# Glycine max LOC100815181 (Uncharacterized protein)

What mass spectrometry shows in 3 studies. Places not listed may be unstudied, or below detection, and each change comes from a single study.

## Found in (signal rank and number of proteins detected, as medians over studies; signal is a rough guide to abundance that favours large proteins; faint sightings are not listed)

  root: #320 of 5500 (1 study)
  leaf: #520 of 1900 (1 study)
  radicle: #1000 of 3100 (1 study)